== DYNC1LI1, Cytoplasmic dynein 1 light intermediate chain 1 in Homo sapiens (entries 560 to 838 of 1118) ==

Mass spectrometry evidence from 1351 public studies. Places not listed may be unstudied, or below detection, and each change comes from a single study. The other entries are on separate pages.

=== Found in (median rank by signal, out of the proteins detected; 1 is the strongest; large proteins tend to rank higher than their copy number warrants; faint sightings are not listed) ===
  LS174T cells  rank 1600 of 4700 (2 studies, 1400 to 1800)
  gingival crevicular fluid (Homo sapiens with microbial community)  rank 1100 of 2500 (1 study)
  adipocytes  rank 1400 of 3700 (2 studies, 1100 to 1600)
  MCF7-TR cells  rank 1300 of 3100 (1 study)
  A375R cells  rank 1700 of 5600 (1 study)
  A431 cells  rank 2000 of 7900 (3 studies, 1800 to 2500)
  bronchoalveolar lavage fluid  rank 1300 of 3300 (2 studies, 1300 to 1400)
  451Lu cells  rank 1400 of 4000 (1 study)
  enteroids  rank 1800 of 6300 (1 study)
  frontal lobe  rank 1300 of 3000 (1 study)
  parietal cortex  rank 1400 of 3700 (1 study)
  CD3+ T cells  rank 1300 of 3100 (1 study)
  granulosa cells  rank 1500 of 4000 (4 studies, 1300 to 1700)
  Calu-3 cells  rank 2000 of 7400 (2 studies, 1500 to 2500)
  HT-29 cells  rank 2000 of 7500 (5 studies, 980 to 2700)
  WPMY-1 cells  rank 1300 of 3100 (1 study)
  epidermal keratinocytes  rank 1200 of 2600 (2 studies, 910 to 1400)
  iPSC-derived midbrain progenitor cells  rank 1900 of 6700 (1 study)
  jejunal enterocytes  rank 1800 of 6200 (1 study)
  GSC456 glioblastoma stem cells  rank 2000 of 7000 (1 study)
  skin mast cells  rank 1300 of 2900 (1 study)
  ChiPS4 cells  rank 1500 of 3900 (1 study)
  Ewing sarcoma cells  rank 2000 of 7300 (1 study)
  C-33 A cells  rank 870 of 1400 (1 study)
  LGG275 astrocytoma cells  rank 1700 of 5300 (1 study)
  cardiac microtissue  rank 1400 of 3300 (1 study)
  H4 cells  rank 1700 of 5100 (1 study)
  HepAD38 cells  rank 1600 of 4400 (1 study)
  BT-474 cells  rank 1800 of 5800 (4 studies, 1100 to 2700)
  hepatic progenitor cells  rank 1400 of 3400 (1 study)
  ACHN cells  rank 1400 of 3400 (1 study)
  coronary artery smooth muscle cells  rank 1400 of 3600 (2 studies, 1300 to 1600)
  2102Ep cells  rank 1400 of 3200 (1 study)
  monocyte-derived mature dendritic cells (Homo sapiens with Human alphaherpesvirus 1)  rank 1500 of 3900 (1 study)
  glomeruli  rank 1500 of 4000 (2 studies, 1200 to 1800)
  type 2 skeletal muscle fibers  rank 1000 of 1900 (1 study)
  myoblasts (Homo sapiens with Zika virus)  rank 1400 of 3300 (1 study)
  LNCaP-abl cells  rank 1000 of 1900 (1 study)
  monocytes (Homo sapiens with Zika virus)  rank 1300 of 2800 (1 study)
  NLF cells  rank 1400 of 3600 (1 study)
  NCI-H1650 cells  rank 1400 of 3300 (1 study)
  breast tumor  rank 1500 of 4100 (7 studies, 1100 to 2300)
  AMO-1 cells  rank 1500 of 3900 (2 studies, 1100 to 1900)
  ventricular zone  rank 1200 of 2600 (1 study)
  BE(2)-C cells  rank 1800 of 5400 (2 studies, 1300 to 2300)
  PNT1A cells  rank 1800 of 5300 (1 study)
  HMEC-1 cells  rank 1400 of 3300 (1 study)
  Caki-1 cells  rank 1300 of 2800 (2 studies, 1200 to 1400)
  CA1 region of hippocampus  rank 1800 of 5300 (1 study)
  CD4+ CAR-T cells  rank 1800 of 5100 (1 study)
  esophagus  rank 1900 of 5800 (3 studies, 1600 to 2600)
  H226 cells  rank 1400 of 3100 (1 study)
  iPSC-derived neural stem cells (Homo sapiens with Dengue virus)  rank 950 of 1500 (1 study)
  HMC3 cells  rank 2200 of 8100 (2 studies, 1100 to 3300)
  macrophages  rank 1500 of 3900 (1 study)
  SiHa cells  rank 940 of 1400 (1 study)
  iPSC-derived neural stem cells  rank 960 of 1500 (1 study)
  SK-N-SH cells (Homo sapiens with West Nile virus)  rank 1400 of 3200 (1 study)
  right atrial appendage  rank 1600 of 3900 (1 study)
  kidney cortex  rank 1700 of 4600 (2 studies, 1500 to 1900)
  CD8+ CAR-T cells  rank 2000 of 6400 (1 study)
  jejunal mucosa  rank 2000 of 6400 (1 study)
  CD34+ bone marrow cells  rank 1600 of 4100 (1 study)
  lung  rank 1600 of 4000 (8 studies, middle half 1300 to 1800)
  SUIT-2 cells  rank 1200 of 2300 (2 studies, 1100 to 1300)
  transplanted colon organoids  rank 1700 of 4700 (1 study)
  epithelium overlying fibroblastic foci  rank 1300 of 2500 (1 study)
  skin tumor  rank 2000 of 6500 (1 study)
  monocyte-derived mature dendritic cells (Homo sapiens with Human alphaherpesvirus 2)  rank 1600 of 3900 (1 study)
  Caco-2 cells  rank 1800 of 4900 (6 studies, 1200 to 3200)
  OV231 cells  rank 2200 of 7200 (1 study)
  keratinocytes  rank 1600 of 4100 (6 studies, 1200 to 1900)
  prostate cancer cells  rank 2400 of 8400 (2 studies, 2000 to 2700)
  mature monocyte-derived dendritic cells (Homo sapiens with human herpesvirus 2)  rank 1600 of 3800 (1 study)
  RMG-1 cells  rank 1300 of 2500 (1 study)
  skeletal muscle myotubes  rank 1500 of 3400 (2 studies, 1200 to 1900)
  UMRC-2 cells  rank 1300 of 2400 (1 study)
  carotid atherosclerotic plaque  rank 1400 of 3000 (2 studies, 860 to 2000)
  olfactory bulb  rank 1400 of 3000 (2 studies, 900 to 2000)
  mitral valve  rank 1400 of 3000 (1 study)
  KYSE-270 cells  rank 2400 of 8300 (1 study)
  CD8+ T cell clones  rank 1400 of 2800 (1 study)
  oral squamous cell carcinoma tissue  rank 1100 of 1700 (1 study)
  peripheral blood AML blasts  rank 2000 of 5500 (1 study)
  podocytes  rank 1400 of 2900 (1 study)
  skin organoid epidermis  rank 2200 of 7100 (1 study)
  iPSC-derived neural stem cells (Homo sapiens with Zika virus)  rank 1000 of 1500 (1 study)
  RCC4 cells  rank 2100 of 6300 (1 study)
  MKN45 cells  rank 1300 of 2400 (1 study)
  prostate  rank 1800 of 4700 (2 studies, 1700 to 1900)
  SK-N-SH cells  rank 1500 of 3300 (1 study)
  hepatocyte-like cells  rank 1500 of 3300 (1 study)
  astrocytes (Homo sapiens with Severe acute respiratory syndrome coronavirus 2)  rank 2000 of 5600 (1 study)
  intermediate monocytes  rank 1700 of 4100 (1 study)
  pancreas  rank 1800 of 4500 (5 studies, 1200 to 3000)
  HPB-ALL cells  rank 1500 of 3200 (1 study)
  liver metastasis  rank 2200 of 7000 (1 study)
  SK-N-SH cells (Homo sapiens with Japanese encephalitis virus)  rank 1500 of 3200 (1 study)
  Capan-2 cells  rank 1300 of 2400 (3 studies, 1200 to 1400)
  kidney tubules  rank 1900 of 5000 (1 study)
  BxPC-3 cells  rank 1600 of 3300 (3 studies, 1400 to 1600)
  brown adipocytes  rank 1500 of 3100 (1 study)
  CaOV3 cells  rank 1900 of 5000 (1 study)
  head and neck squamous cell carcinoma tumor  rank 2600 of 9200 (1 study)
  pancreatic islets  rank 1800 of 4700 (3 studies, 1100 to 2300)
  iris  rank 1400 of 2800 (1 study)
  endometrium  rank 1700 of 4000 (1 study)
  HPAC cells  rank 1300 of 2400 (3 studies, 1200 to 1400)
  type 1 skeletal muscle fibers  rank 1200 of 1900 (1 study)
  colon goblet cells  rank 2200 of 6800 (1 study)
  lung tumor  rank 1900 of 4700 (5 studies, 870 to 2200)
  Huh-7 Lunet cells  rank 1400 of 2700 (1 study)
  high-grade glioma  rank 1800 of 4600 (1 study)
  786-O cells  rank 1100 of 1600 (1 study)
  mature monocyte-derived dendritic cells (Homo sapiens with human herpesvirus 1)  rank 1700 of 3800 (1 study)
  astrocytes (Homo sapiens with Human immunodeficiency virus 1 with Severe acute respiratory syndrome coronavirus 2)  rank 2100 of 5600 (1 study)
  PL45 cells  rank 1400 of 2500 (1 study)
  Huh7 cells (Homo sapiens with Dengue virus)  rank 1200 of 1800 (1 study)
  cardiac fibroblasts  rank 1600 of 3200 (2 studies, 1500 to 1600)
  anterior lens capsule  rank 2000 of 5500 (1 study)
  SQ20B cells  rank 1600 of 3200 (1 study)
  MUTZ-3 cells  rank 1800 of 4200 (1 study)
  Ishikawa cells  rank 2000 of 5400 (2 studies)
  SU.86.86 cells  rank 2500 of 7900 (1 study)
  ovarian carcinoma  rank 1800 of 4400 (1 study)
  PC-3 and PC-3M cells  rank 1400 of 2600 (1 study)
  tear fluid  rank 1600 of 3200 (2 studies, 1500 to 1700)
  KMS-34 cells  rank 1900 of 4700 (1 study)
  colorectal adenoma  rank 2200 of 6300 (2 studies, 1500 to 3000)
  thymus  rank 1600 of 3100 (1 study)
  Hs 766T cells  rank 1400 of 2400 (2 studies, 1300 to 1500)
  colon submucosa/wall  rank 1600 of 3000 (1 study)
  jejunal enteroids  rank 2300 of 6700 (1 study)
  skeletal muscle  rank 1600 of 3100 (8 studies, middle half 1200 to 1800)
  small airway  rank 1500 of 2600 (1 study)
  medulla oblongata  rank 1500 of 2900 (1 study)
  dentate gyrus  rank 2000 of 4900 (1 study)
  colon mucosa  rank 1900 of 4200 (3 studies, 1500 to 2400)
  NUGC-4 cells  rank 1400 of 2300 (1 study)
  OMM2.3 cells  rank 1600 of 3300 (1 study)
  OE33 cells  rank 2000 of 4600 (2 studies, 1900 to 2000)
  adipose-derived stem cells  rank 1600 of 3100 (1 study)
  colorectal tumor  rank 2100 of 5100 (4 studies, 1700 to 3200)
  femoral artery  rank 1800 of 3600 (1 study)
  glomerulus  rank 1300 of 1800 (1 study)
  JSQ-3 cells  rank 1700 of 3300 (1 study)
  exocrine pancreas parenchyma  rank 1500 of 2500 (1 study)
  H1975 cells  rank 1600 of 3000 (1 study)
  pancreatic stroma  rank 2200 of 5300 (1 study)
  lung adenocarcinoma cells  rank 2500 of 7100 (2 studies, 1300 to 3800)
  adrenal gland  rank 2400 of 6300 (3 studies, 2300 to 2800)
  iPSC-derived endothelial cells  rank 2500 of 6700 (1 study)
  circulating osteoprogenitor cells  rank 1600 of 2900 (1 study)
  meningioma  rank 1400 of 2100 (1 study)
  ileum  rank 1800 of 3500 (1 study)
  CuFi-5 cells  rank 1900 of 3700 (1 study)
  PANC-1 and stellate cell co-culture  rank 1400 of 2200 (1 study)
  VM-Cub-1 cells  rank 1500 of 2400 (1 study)
  A431/CCKBR cells  rank 1800 of 3500 (1 study)
  hepatocyte spheroids  rank 1800 of 3400 (2 studies, 1600 to 2000)
  Purkinje cells  rank 1800 of 3400 (1 study)
  H1944 cells  rank 1600 of 2700 (1 study)
  epidermis  rank 1600 of 2600 (1 study)
  prostate cancer organoids  rank 2600 of 7100 (1 study)
  HepaRG cells  rank 1500 of 2200 (2 studies, 1400 to 1600)
  cultured adipocytes  rank 2400 of 6000 (1 study)
  MD55A3 cells  rank 2800 of 7700 (1 study)
  tumor interstitial fluid  rank 1500 of 2200 (1 study)
  H1688 cells  rank 1500 of 2200 (1 study)
  cytotrophoblast progenitor cells  rank 1700 of 2900 (1 study)
  intrahepatic cholangiocarcinoma cell lines  rank 1600 of 2700 (1 study)
  infrarenal aorta  rank 1500 of 2300 (1 study)
  HFF cells infected with parasites (Toxoplasma gondii with Homo sapiens)  rank 2000 of 4000 (1 study)
  urinary bladder  rank 2200 of 4600 (1 study)
  blood  rank 1900 of 3400 (1 study)
  tumor-associated macrophages  rank 2200 of 4700 (2 studies, 1700 to 2700)
  patient-derived tumoroids  rank 2600 of 6600 (1 study)
  motor cortex  rank 1800 of 3000 (1 study)
  breast cell lines  rank 1600 of 2300 (1 study)
  liver  rank 2300 of 4900 (13 studies, middle half 2100 to 2700)
  kidney  rank 2100 of 4200 (4 studies, 1600 to 2800)
  primary hepatocytes  rank 2400 of 5400 (2 studies, 2200 to 2600)
  HK-2 cells  rank 2300 of 4600 (2 studies, 1400 to 3100)
  myocardium  rank 1800 of 2800 (1 study)
  muscle-tendon tissue  rank 1900 of 3000 (1 study)
  pelvis bone marrow  rank 2500 of 5500 (1 study)
  metastatic pancreatic ductal adenocarcinoma tumor  rank 2800 of 7000 (1 study)
  myotubes  rank 1700 of 2500 (3 studies, 1100 to 1900)
  temporal artery  rank 2200 of 4200 (1 study)
  3D bone model  rank 2000 of 3300 (1 study)
  visceral adipose tissue  rank 1700 of 2500 (1 study)
  aortic valve  rank 2100 of 3800 (1 study)
  RH36 cells  rank 2300 of 4300 (1 study)
  ACH-3P cells  rank 1800 of 2600 (1 study)
  BJ fibroblasts  rank 1700 of 2500 (1 study)
  fibroblastic foci  rank 1800 of 2700 (1 study)
  MDA-MB-415 cells  rank 2200 of 4000 (1 study)
  OE19 cells  rank 2000 of 3200 (1 study)
  skin-derived mast cells  rank 2300 of 4100 (1 study)
  HD-MB03 cells  rank 2400 of 4300 (2 studies, 2100 to 2700)
  bile duct  rank 2500 of 4600 (1 study)
  oral squamous cell carcinoma  rank 2400 of 4600 (1 study)
  occipital artery  rank 2400 of 4200 (1 study)
  pancreatic tumor epithelium  rank 2100 of 3200 (1 study)
  craniopharyngioma  rank 2200 of 3600 (1 study)
  vertebra  rank 2800 of 5700 (1 study)
  HEK293A cells  rank 2500 of 4400 (1 study)
  RERF-LC-KJ cells  rank 2200 of 3300 (1 study)
  C3A cells  rank 2300 of 3400 (1 study)
  HSMM-C3 cells  rank 2500 of 4100 (1 study)
  pelvis  rank 3100 of 5400 (1 study)
  hepatocytes  rank 3100 of 5100 (3 studies, 1900 to 3200)
  PEO1 cells  rank 3500 of 6300 (1 study)
  thyroid gland  rank 2800 of 4100 (2 studies, 2800 to 2900)
  skull  rank 3300 of 5100 (1 study)
  SK-N-BE(2)-C cells  rank 3200 of 4700 (1 study)
  proximal tubular epithelial cells  rank 3700 of 6400 (1 study)
  vertebra bone marrow  rank 3700 of 5400 (1 study)
  VL-17A cells  rank 4300 of 6100 (1 study)
  mammary xenograft tumor (Homo sapiens with Mus musculus)  rank 5200 of 8100 (1 study)
  N/TERT-1 keratinocytes  rank 4800 of 6900 (1 study)

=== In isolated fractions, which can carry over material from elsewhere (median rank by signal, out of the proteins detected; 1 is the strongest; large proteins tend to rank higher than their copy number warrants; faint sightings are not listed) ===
  fetal cortex cerebroids, soluble ECM fraction  rank 180 of 2800 (1 study)
  K562 cells, lysosomal insoluble fraction  rank 210 of 3600 (1 study)
  iPSC-derived cortical neurons, insoluble fraction  rank 210 of 3200 (1 study)
  PC-3 cells, extracellular vesicles  rank 270 of 3600 (1 study)
  OVCAR-8 cells, cell surface  rank 170 of 1300 (1 study)
  fibroblasts, cytosol (Homo sapiens with Murine respirovirus)  rank 360 of 5900 (1 study)
  fibroblasts, cytosol  rank 370 of 6100 (1 study)
  fibroblasts, organelles (Homo sapiens with Murine respirovirus)  rank 400 of 6700 (1 study)
  K562 cells, lysosomes  rank 300 of 3700 (1 study)
  fibroblasts, organelles  rank 410 of 6700 (1 study)
  KE-37 cells, centrosomes  rank 310 of 3000 (1 study)
  naive pluripotent stem cells, chromatin  rank 440 of 5600 (1 study)
  BEAS-2B cells, nucleus  rank 360 of 3600 (1 study)
  Expi293F cells, extracellular vesicles  rank 340 of 2900 (1 study)
  Huh7 cells, cytoplasm  rank 530 of 5700 (1 study)
  cerebral cortex, synaptoneurosomes  rank 520 of 5400 (1 study)
  MIHA cells, extracellular vesicles  rank 330 of 1800 (1 study)
  iPSC-derived cardiac fibroblast matrix, decellularized extracellular matrix  rank 620 of 5700 (1 study)
  K562 cells, NP-40-soluble fraction  rank 620 of 5400 (1 study)
  spinal cord, synaptoneurosomes  rank 640 of 5500 (1 study)
  breast fibroblasts, extracellular vesicles  rank 300 of 1100 (1 study)
  BLaER1 cells, chromatin  rank 620 of 4800 (1 study)
  HEK293F cells, cytosol  rank 500 of 2900 (1 study)
  fetal cortex cerebroids, insoluble extracellular matrix fraction  rank 460 of 2500 (1 study)
  virions (Zaire ebolavirus with Homo sapiens)  rank 540 of 3300 (1 study)
  foreskin fibroblasts, cytoplasm  rank 730 of 5900 (1 study)
  HEK293 cells, polysome fractions 9-10  rank 530 of 2900 (1 study)
  LNCaP cells, extracellular vesicles  rank 610 of 3800 (1 study)
  brain white matter, myelin  rank 670 of 4600 (1 study)
  RPE1 cells, chromatin  rank 680 of 4600 (1 study)
  HEK293F cells, cytoplasm  rank 790 of 5700 (1 study)
  HEK293T cells, extracellular vesicles  rank 490 of 2100 (2 studies, 480 to 500)
  MHCC97L cells, extracellular vesicles  rank 410 of 1500 (1 study)
  U2OS cells, mitochondrial membranes  rank 650 of 3600 (1 study)
  HEK293 cells, culture medium  rank 550 of 2500 (1 study)
  MDA-MB-231 cells, nucleus  rank 750 of 4600 (1 study)
  HEK293 cells, polysome fractions 11-20  rank 530 of 2300 (1 study)
  HEK293T cells, microsomes  rank 920 of 6400 (1 study)
  fibroblasts, nucleus  rank 970 of 6600 (1 study)
  KG-1a cells, SMA-resistant membranes  rank 640 of 2700 (1 study)
  MDA-MB-231 cells, extracellular vesicles  rank 560 of 2000 (1 study)
  blood plasma, depleted of abundant proteins  rank 700 of 3100 (2 studies, 210 to 1200)
  fetal cortex cerebroids, cellular CHAPS-soluble fraction  rank 650 of 2700 (1 study)
  C-33 A cells, cytoplasm  rank 600 of 2300 (1 study)
  HAP1 cells, nucleus  rank 620 of 2400 (1 study)
  PC-3 cells, membranes  rank 850 of 4600 (1 study)
  fibroblasts, nucleus (Homo sapiens with Murine respirovirus)  rank 1000 of 6600 (1 study)
  iPSC-derived motor neurons, synaptosomes  rank 730 of 3300 (1 study)
  IMR-90 cells, insoluble fraction  rank 1100 of 7300 (1 study)
  HEK293 cells, soluble fraction  rank 850 of 4300 (1 study)
  MDA-MB-231 cells, cytosol  rank 860 of 4200 (1 study)
  Jurkat cells, extracellular vesicles  rank 870 of 4100 (2 studies, 560 to 1200)
  PNT2 cells, membranes  rank 760 of 3000 (1 study)
  SK-BR-3 cells, membranes  rank 690 of 2500 (1 study)
  HCT116 cells, cytoplasm  rank 730 of 2700 (1 study)
  HIPEC cells, extracellular vesicles (Homo sapiens with Human betaherpesvirus 5)  rank 670 of 2300 (1 study)
  NB-EBC1 cells, plasma membrane  rank 1100 of 5000 (1 study)
  HEK293 cells, mitochondria  rank 920 of 3400 (3 studies, 830 to 1100)